Title: ant-1.4 ADP/ATP translocase, Caenorhabditis elegans [G5EFU2]

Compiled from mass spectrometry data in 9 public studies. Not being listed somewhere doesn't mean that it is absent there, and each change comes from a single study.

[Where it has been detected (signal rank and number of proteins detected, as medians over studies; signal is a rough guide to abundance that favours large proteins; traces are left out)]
whole animal	no. 1300 of 5500 (2 studies, 48 to 2500)
whole organism	no. 1600 of 4800 (2 studies, 140 to 3100)
young adult	no. 2200 of 4900 (1 study)
whole body	no. 2500 of 5100 (3 studies, 240 to 2600)

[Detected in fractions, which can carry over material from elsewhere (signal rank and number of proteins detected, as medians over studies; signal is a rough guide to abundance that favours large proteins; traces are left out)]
larva, soluble fraction	no. 46 of 790 (1 study)

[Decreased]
whole Caenorhabditis elegans worms | ufd-3 mutant vs wild type | 1.8-fold (n=3)